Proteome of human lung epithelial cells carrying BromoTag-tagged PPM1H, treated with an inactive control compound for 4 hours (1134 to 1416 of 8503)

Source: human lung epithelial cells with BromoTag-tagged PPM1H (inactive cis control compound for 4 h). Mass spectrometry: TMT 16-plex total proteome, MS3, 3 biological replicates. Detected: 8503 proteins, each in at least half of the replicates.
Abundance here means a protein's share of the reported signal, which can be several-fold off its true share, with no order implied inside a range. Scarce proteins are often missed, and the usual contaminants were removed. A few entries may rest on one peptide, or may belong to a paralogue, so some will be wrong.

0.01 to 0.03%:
- ACAD9 – Complex I assembly factor ACAD9, mitochondrial [Q9H845]
- ACADM – Medium-chain specific acyl-CoA dehydrogenase, mitochondrial [P11310]
- ACAT2 – Acetyl-CoA acetyltransferase, cytosolic [Q9BWD1]
- ACO1 – Cytoplasmic aconitate hydratase [P21399]
- ADRM1 – Proteasomal ubiquitin receptor ADRM1 [Q16186]
- AGPAT1 – 1-acyl-sn-glycerol-3-phosphate acyltransferase alpha [Q99943]
- AK2 – Adenylate kinase 2, mitochondrial [P54819]
- AKR1A1 – Aldo-keto reductase family 1 member A1 [P14550]
- ALDH1B1 – Aldehyde dehydrogenase X, mitochondrial [P30837]
- ANP32E – Acidic leucine-rich nuclear phosphoprotein 32 family member E [Q9BTT0]
- AP1G1 – AP-1 complex subunit gamma-1 [O43747]
- AP2A1 – AP-2 complex subunit alpha-1 [O95782]
- AP2M1 – AP-2 complex subunit mu [Q96CW1]
- APEH – Acylamino-acid-releasing enzyme [P13798]
- ARHGEF1 – Rho guanine nucleotide exchange factor 1 [Q92888]
- ARL3 – ADP-ribosylation factor-like protein 3 [P36405]
- ASAH1 – Acid ceramidase [Q13510]
- ATP5F1E – ATP synthase F(1) complex subunit epsilon, mitochondrial [P56381]
- ATP5IF1 – ATPase inhibitor, mitochondrial [Q9UII2]
- ATXN2L – Ataxin-2-like protein [Q8WWM7]
- BAG2 – BAG family molecular chaperone regulator 2 [O95816]
- BCCIP – BRCA2 and CDKN1A-interacting protein [Q9P287]
- BCLAF1 – Bcl-2-associated transcription factor 1 [Q9NYF8]
- BIN1 – Myc box-dependent-interacting protein 1 [O00499]
- BOP1 – Ribosome biogenesis protein BOP1 [Q14137]
- C11orf98 – Uncharacterized protein C11orf98 [E9PRG8]
- CA2 – Carbonic anhydrase 2 [P00918]
- CALD1 – Caldesmon [Q05682]
- CAT – Catalase [P04040]
- CAVIN2 – Caveolae-associated protein 2 [O95810]
- CCDC124 – Coiled-coil domain-containing protein 124 [Q96CT7]
- CCDC47 – PAT complex subunit CCDC47 [Q96A33]
- CCDC6 – Coiled-coil domain-containing protein 6 [Q16204]
- CD2AP – CD2-associated protein [Q9Y5K6]
- CDC123 – Translation initiation factor eIF2 assembly protein [O75794]
- CEP290 – Centrosomal protein of 290 kDa [O15078]
- CHERP – Calcium homeostasis endoplasmic reticulum protein [Q8IWX8]
- CHMP2A – Charged multivesicular body protein 2a [O43633]
- CKAP5 – Cytoskeleton-associated protein 5 [Q14008]
- CLIC4 – Chloride intracellular channel protein 4 [Q9Y696]
- CLINT1 – Clathrin interactor 1 [Q14677]
- CNPY2 – Protein canopy homolog 2 [Q9Y2B0]
- COPS4 – COP9 signalosome complex subunit 4 [Q9BT78]
- COPS6 – COP9 signalosome complex subunit 6 [Q7L5N1]
- COX20 – Cytochrome c oxidase assembly protein COX20, mitochondrial [Q5RI15]
- COX7B – Cytochrome c oxidase subunit 7B, mitochondrial [P24311]
- CPOX – Oxygen-dependent coproporphyrinogen-III oxidase, mitochondrial [P36551]
- CPT2 – Carnitine O-palmitoyltransferase 2, mitochondrial [P23786]
- CRYBG3 – Very large A-kinase anchor protein [Q68DQ2]
- CSDE1 – Cold shock domain-containing protein E1 [O75534]
- CSTB – Cystatin-B [P04080]
- CTNNB1 – Catenin beta-1 [P35222]
- CUL4B – Cullin-4B [Q13620]
- CYB5R3 – NADH-cytochrome b5 reductase 3 [P00387]
- CYRIB – CYFIP-related Rac1 interactor B [Q9NUQ9]
- DARS2 – Aspartate--tRNA ligase, mitochondrial [Q6PI48]
- DBN1 – Drebrin [Q16643]
- DDX23 – Probable ATP-dependent RNA helicase DDX23 [Q9BUQ8]
- DDX27 – Probable ATP-dependent RNA helicase DDX27 [Q96GQ7]
- DENND1A – DENN domain-containing protein 1A [Q8TEH3]
- DHRS7 – Dehydrogenase/reductase SDR family member 7 [Q9Y394]
- DIABLO – Diablo IAP-binding mitochondrial protein [Q9NR28]
- DIAPH1 – Protein diaphanous homolog 1 [O60610]
- DNAJB1 – DnaJ homolog subfamily B member 1 [P25685]
- DNAJC9 – DnaJ homolog subfamily C member 9 [Q8WXX5]
- DUSP3 – Dual specificity protein phosphatase 3 [P51452]
- DYNC1LI1 – Cytoplasmic dynein 1 light intermediate chain 1 [Q9Y6G9]
- DYNLRB1 – Dynein light chain roadblock-type 1 [Q9NP97]
- EEF1A2 – Elongation factor 1-alpha 2 [Q05639]
- EFHD2 – EF-hand domain-containing protein D2 [Q96C19]
- EGFR – Epidermal growth factor receptor [P00533]
- EIF3H – Eukaryotic translation initiation factor 3 subunit H [O15372]
- EIF5B – Eukaryotic translation initiation factor 5B [O60841]
- ELOC – Elongin-C [Q15369]
- EMD – Emerin [P50402]
- ENO2 – Gamma-enolase [P09104]
- EPB41L1 – Band 4.1-like protein 1 [Q9H4G0]
- ESYT1 – Extended synaptotagmin-1 [Q9BSJ8]
- FADS2 – Acyl-CoA 6-desaturase [O95864]
- FAF2 – FAS-associated factor 2 [Q96CS3]
- FAM107B – Protein FAM107B [Q9H098]
- FAM186B – Protein FAM186B [Q8IYM0]
- FAM76B – Protein FAM76B [Q5HYJ3]
- FDPS – Farnesyl pyrophosphate synthase [P14324]
- FKBP10 – Peptidyl-prolyl cis-trans isomerase FKBP10 [Q96AY3]
- FUT8 – Alpha-(1,6)-fucosyltransferase [Q9BYC5]
- FXR1 – RNA-binding protein FXR1 [P51114]
- G3BP2 – Ras GTPase-activating protein-binding protein 2 [Q9UN86]
- GALNT2 – Polypeptide N-acetylgalactosaminyltransferase 2 [Q10471]
- GBE1 – 1,4-alpha-glucan-branching enzyme [Q04446]
- GDI1 – Rab GDP dissociation inhibitor alpha [P31150]
- GET3 – ATPase GET3 [O43681]
- GFM1 – Elongation factor G, mitochondrial [Q96RP9]
- GLB1 – Beta-galactosidase [P16278]
- GLG1 – Golgi apparatus protein 1 [Q92896]
- GNPDA1 – Glucosamine-6-phosphate deaminase 1 [P46926]
- GORASP2 – Golgi reassembly-stacking protein 2 [Q9H8Y8]
- GPRC5A – Retinoic acid-induced protein 3 [Q8NFJ5]
- GRPEL1 – GrpE protein homolog 1, mitochondrial [Q9HAV7]
- GSK3A – Glycogen synthase kinase-3 alpha [P49840]
- GSN – Gelsolin [P06396]
- GTPBP4 – GTP-binding protein 4 [Q9BZE4]
- HCCS – Holocytochrome c-type synthase [P53701]
- HDAC2 – Histone deacetylase 2 [Q92769]
- HEATR1 – HEAT repeat-containing protein 1 [Q9H583]
- HEXA – Beta-hexosaminidase subunit alpha [P06865]
- HSPBP1 – Hsp70-binding protein 1 [Q9NZL4]
- HUWE1 – E3 ubiquitin-protein ligase HUWE1 [Q7Z6Z7]
- IDH3G – Isocitrate dehydrogenase [NAD] subunit gamma, mitochondrial [P51553]
- ILKAP – Integrin-linked kinase-associated serine/threonine phosphatase 2C [Q9H0C8]
- INTS5 – Integrator complex subunit 5 [Q6P9B9]
- ITGA3 – Integrin alpha-3 [P26006]
- KIF5B – Kinesin-1 heavy chain [P33176]
- KPNA3 – Importin subunit alpha-4 [O00505]
- LAMB1 – Laminin subunit beta-1 [P07942]
- LAMP1 – Lysosome-associated membrane glycoprotein 1 [P11279]
- LAP3 – Cytosol aminopeptidase [P28838]
- LSM14A – Protein LSM14 homolog A [Q8ND56]
- LSM8 – U6 snRNA-associated Sm-like protein LSm8 [O95777]
- LUC7L3 – Luc7-like protein 3 [O95232]
- M6PR – Cation-dependent mannose-6-phosphate receptor [P20645]
- MAGED2 – Melanoma-associated antigen D2 [Q9UNF1]
- MAP2K1 – Dual specificity mitogen-activated protein kinase kinase 1 [Q02750]
- MAPRE3 – Microtubule-associated protein RP/EB family member 3 [Q9UPY8]
- MAT2B – Methionine adenosyltransferase 2 subunit beta [Q9NZL9]
- MBNL1 – Muscleblind-like protein 1 [Q9NR56]
- MCM7 – DNA replication licensing factor MCM7 [P33993]
- MCTS1 – Malignant T-cell-amplified sequence 1 [Q9ULC4]
- MET – Hepatocyte growth factor receptor [P08581]
- MID1 – E3 ubiquitin-protein ligase Midline-1 [O15344]
- MRPL19 – Large ribosomal subunit protein bL19m [P49406]
- MRPL24 – Large ribosomal subunit protein uL24m [Q96A35]
- MRPL3 – Large ribosomal subunit protein uL3m [P09001]
- MRPS18A – Large ribosomal subunit protein mL66 [Q9NVS2]
- MRPS28 – Small ribosomal subunit protein bS1m [Q9Y2Q9]
- MRPS34 – Small ribosomal subunit protein mS34 [P82930]
- MRTO4 – mRNA turnover protein 4 homolog [Q9UKD2]
- MSI2 – RNA-binding protein Musashi homolog 2 [Q96DH6]
- MTPN – Myotrophin [P58546]
- MYL1 – Myosin light chain 1/3, skeletal muscle isoform [P05976]
- NAA25 – N-alpha-acetyltransferase 25, NatB auxiliary subunit [Q14CX7]
- NAA50 – N-alpha-acetyltransferase 50 [Q9GZZ1]
- NAT10 – RNA cytidine acetyltransferase [Q9H0A0]
- NCBP1 – Nuclear cap-binding protein subunit 1 [Q09161]
- NCEH1 – Neutral cholesterol ester hydrolase 1 [Q6PIU2]
- NCKIPSD – NCK-interacting protein with SH3 domain [Q9NZQ3]
- NCOR2 – Nuclear receptor corepressor 2 [Q9Y618]
- NDUFA8 – NADH dehydrogenase [ubiquinone] 1 alpha subcomplex subunit 8 [P51970]
- NDUFAF2 – NADH dehydrogenase [ubiquinone] 1 alpha subcomplex assembly factor 2 [Q8N183]
- NDUFB4 – NADH dehydrogenase [ubiquinone] 1 beta subcomplex subunit 4 [O95168]
- NDUFS3 – NADH dehydrogenase [ubiquinone] iron-sulfur protein 3, mitochondrial [O75489]
- NDUFV1 – NADH dehydrogenase [ubiquinone] flavoprotein 1, mitochondrial [P49821]
- NDUFV2 – NADH dehydrogenase [ubiquinone] flavoprotein 2, mitochondrial [P19404]
- NHERF1 – Na(+)/H(+) exchange regulatory cofactor NHE-RF1 [O14745]
- NIF3L1 – NIF3-like protein 1 [Q9GZT8]
- NLRP2 – NACHT, LRR and PYD domains-containing protein 2 [Q9NX02]
- NPC2 – NPC intracellular cholesterol transporter 2 [P61916]
- NPM3 – Nucleoplasmin-3 [O75607]
- NSF – Vesicle-fusing ATPase [P46459]
- NSUN2 – RNA cytosine C(5)-methyltransferase NSUN2 [Q08J23]
- NUP214 – Nuclear pore complex protein Nup214 [P35658]
- OXA1L – Mitochondrial inner membrane protein OXA1L [Q15070]
- PABPC4 – Polyadenylate-binding protein 4 [Q13310]
- PABPN1 – Polyadenylate-binding protein 2 [Q86U42]
- PACSIN2 – Protein kinase C and casein kinase substrate in neurons protein 2 [Q9UNF0]
- PAF1 – RNA polymerase II-associated factor 1 homolog [Q8N7H5]
- PAFAH1B2 – Platelet-activating factor acetylhydrolase IB subunit alpha2 [P68402]
- PAIP1 – Polyadenylate-binding protein-interacting protein 1 [Q9H074]
- PALLD – Palladin [Q8WX93]
- PCNP – PEST proteolytic signal-containing nuclear protein [Q8WW12]
- PDCD11 – Protein RRP5 homolog [Q14690]
- PIR – Pirin [O00625]
- PKP3 – Plakophilin-3 [Q9Y446]
- PLA2G4A – Cytosolic phospholipase A2 [P47712]
- PNN – Pinin [Q9H307]
- PNPO – Pyridoxine-5'-phosphate oxidase [Q9NVS9]
- PNPT1 – Polyribonucleotide nucleotidyltransferase 1, mitochondrial [Q8TCS8]
- POLD1 – DNA polymerase delta catalytic subunit [P28340]
- POLR2A – DNA-directed RNA polymerase II subunit RPB1 [P24928]
- PPIL1 – Peptidyl-prolyl cis-trans isomerase-like 1 [Q9Y3C6]
- PPP3CA – Protein phosphatase 3 catalytic subunit alpha [Q08209]
- PPP5C – Serine/threonine-protein phosphatase 5 [P53041]
- PRKAR1B – cAMP-dependent protein kinase type I-beta regulatory subunit [P31321]
- PRKRA – Interferon-inducible double-stranded RNA-dependent protein kinase activator A [O75569]
- PRMT5 – Protein arginine N-methyltransferase 5 [O14744]
- PRPF31 – U4/U6 small nuclear ribonucleoprotein Prp31 [Q8WWY3]
- PRPF6 – Pre-mRNA-processing factor 6 [O94906]
- PSIP1 – PC4 and SFRS1-interacting protein [O75475]
- PSMD7 – 26S proteasome non-ATPase regulatory subunit 7 [P51665]
- PTGES – Prostaglandin E synthase [O14684]
- PTGES2 – Prostaglandin E synthase 2 [Q9H7Z7]
- PYCR2 – Pyrroline-5-carboxylate reductase 2 [Q96C36]
- RAB13 – Ras-related protein Rab-13 [P51153]
- RAB8A – Ras-related protein Rab-8A [P61006]
- RALA – Ras-related protein Ral-A [P11233]
- RBBP4 – Histone-binding protein RBBP4 [Q09028]
- RBM25 – RNA-binding protein 25 [P49756]
- RBM4 – RNA-binding protein 4 [Q9BWF3]
- RCC1 – Regulator of chromosome condensation [P18754]
- RCC2 – Protein RCC2 [Q9P258]
- RCN2 – Reticulocalbin-2 [Q14257]
- RHEB – GTP-binding protein Rheb [Q15382]
- RHOF – Rho-related GTP-binding protein RhoF [Q9HBH0]
- RNF213 – E3 ubiquitin-protein ligase RNF213 [Q63HN8]
- RPE – Ribulose-phosphate 3-epimerase [Q96AT9]
- RPF2 – Ribosome production factor 2 homolog [Q9H7B2]
- RPS29 – Small ribosomal subunit protein uS14 [P62273]
- RPS6KA3 – Ribosomal protein S6 kinase alpha-3 [P51812]
- RRM2 – Ribonucleoside-diphosphate reductase subunit M2 [P31350]
- RRS1 – Ribosome biogenesis regulatory protein homolog [Q15050]
- SAFB – Scaffold attachment factor B1 [Q15424]
- SAMM50 – Sorting and assembly machinery component 50 homolog [Q9Y512]
- SARS1 – Serine--tRNA ligase, cytoplasmic [P49591]
- SCAMP3 – Secretory carrier-associated membrane protein 3 [O14828]
- SCRN1 – Secernin-1 [Q12765]
- SEC23A – Protein transport protein Sec23A [Q15436]
- SEC23IP – SEC23-interacting protein [Q9Y6Y8]
- SEC61A1 – Protein transport protein Sec61 subunit alpha isoform 1 [P61619]
- SELENBP1 – Methanethiol oxidase [Q13228]
- SERF2 – Small EDRK-rich factor 2 [P84101]
- SFXN3 – Sideroflexin-3 [Q9BWM7]
- SHTN1 – Shootin-1 [A0MZ66]
- SLC25A1 – Tricarboxylate transport protein, mitochondrial [P53007]
- SLC25A10 – Mitochondrial dicarboxylate carrier [Q9UBX3]
- SLC25A11 – Mitochondrial 2-oxoglutarate/malate carrier protein [Q02978]
- SLC25A24 – Mitochondrial adenyl nucleotide antiporter SLC25A24 [Q6NUK1]
- SLC2A1 – Solute carrier family 2, facilitated glucose transporter member 1 [P11166]
- SMAD2 – Mothers against decapentaplegic homolog 2 [Q15796]
- SMC1A – Structural maintenance of chromosomes protein 1A [Q14683]
- SMU1 – WD40 repeat-containing protein SMU1 [Q2TAY7]
- SNRPC – U1 small nuclear ribonucleoprotein C [P09234]
- SNX1 – Sorting nexin-1 [Q13596]
- SQSTM1 – Sequestosome-1 [Q13501]
- SRI – Sorcin [P30626]
- SRP72 – Signal recognition particle subunit SRP72 [O76094]
- SRRM2 – Serine/arginine repetitive matrix protein 2 [Q9UQ35]
- SRRT – Serrate RNA effector molecule homolog [Q9BXP5]
- STOM – Stomatin [P27105]
- STX12 – Syntaxin-12 [Q86Y82]
- SUCLA2 – Succinate--CoA ligase [ADP-forming] subunit beta, mitochondrial [Q9P2R7]
- SUCLG1 – Succinate--CoA ligase [ADP/GDP-forming] subunit alpha, mitochondrial [P53597]
- SURF4 – Surfeit locus protein 4 [O15260]
- SYNJ2BP – Synaptojanin-2-binding protein [P57105]
- TARDBP – TAR DNA-binding protein 43 [Q13148]
- TBRG4 – FAST kinase domain-containing protein 4 [Q969Z0]
- TCERG1 – Transcription elongation regulator 1 [O14776]
- TES – Testin [Q9UGI8]
- TESC – Calcineurin B homologous protein 3 [Q96BS2]
- TFAM – Transcription factor A, mitochondrial [Q00059]
- TIA1 – Cytotoxic granule associated RNA binding protein TIA1 [P31483]
- TIMM10 – Mitochondrial import inner membrane translocase subunit Tim10 [P62072]
- TIMM44 – Mitochondrial import inner membrane translocase subunit TIM44 [O43615]
- TM9SF4 – Transmembrane 9 superfamily member 4 [Q92544]
- TMED9 – Transmembrane emp24 domain-containing protein 9 [Q9BVK6]
- TMEM230 – Transmembrane protein 230 [Q96A57]
- TMEM43 – Transmembrane protein 43 [Q9BTV4]
- TMOD3 – Tropomodulin-3 [Q9NYL9]
- TMSB4X – Thymosin beta-4 [P62328]
- TP53I3 – Quinone oxidoreductase PIG3 [Q53FA7]
- TPD52 – Tumor protein D52 [P55327]
- TPR – Nucleoprotein TPR [P12270]
- TRIM25 – E3 ubiquitin/ISG15 ligase TRIM25 [Q14258]
- TRMT10C – tRNA methyltransferase 10 homolog C [Q7L0Y3]
- TSEN34 – tRNA-splicing endonuclease subunit Sen34 [Q9BSV6]
- TSFM – Elongation factor Ts, mitochondrial [P43897]
- TSPO – Translocator protein [P30536]
- TUBA1A – Tubulin alpha-1A chain [Q71U36]
- TWF1 – Twinfilin-1 [Q12792]
- TWF2 – Twinfilin-2 [Q6IBS0]
- TXNL1 – Thioredoxin-like protein 1 [O43396]
- UBLCP1 – Ubiquitin-like domain-containing CTD phosphatase 1 [Q8WVY7]
- UBTF – Nucleolar transcription factor 1 [P17480]
- UCHL3 – Ubiquitin carboxyl-terminal hydrolase isozyme L3 [P15374]
- UMPS – Uridine 5'-monophosphate synthase [P11172]
- UQCR10 – Cytochrome b-c1 complex subunit 9 [Q9UDW1]
- USO1 – General vesicular transport factor p115 [O60763]
- VEZT – Vezatin [Q9HBM0]
- VPS4A – Vacuolar protein sorting-associated protein 4A [Q9UN37]
- VPS52 – Vacuolar protein sorting-associated protein 52 homolog [Q8N1B4]
- WDR12 – Ribosome biogenesis protein WDR12 [Q9GZL7]
- XRN2 – 5'-3' exoribonuclease 2 [Q9H0D6]
- ZNF207 – BUB3-interacting and GLEBS motif-containing protein ZNF207 [O43670]
- ZNF598 – E3 ubiquitin-protein ligase ZNF598 [Q86UK7]